Plasmodium falciparum PF3D7_1246900, RAC-beta serine/threonine protein kinase

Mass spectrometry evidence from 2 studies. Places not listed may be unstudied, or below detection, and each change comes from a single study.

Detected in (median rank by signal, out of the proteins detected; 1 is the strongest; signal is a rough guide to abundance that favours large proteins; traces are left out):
- gametocytes  no. 2100 of 4300 (1 study)

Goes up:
- DPL deletion vs wild type, day 6 [Plasmodium falciparum IGP2 gametocytes in cultured human red blood cells]: 1.5-fold (n=4)

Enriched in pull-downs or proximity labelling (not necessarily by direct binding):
- PhIL1-BirA-GFP with biotin vs wild-type 3D7 with biotin [streptavidin pull-downs from Plasmodium falciparum PfPhIL1-BirA-GFP blood-stage parasites vs streptavidin pull-downs from Plasmodium falciparum 3D7 blood-stage parasites]: 8.3-fold (n=2)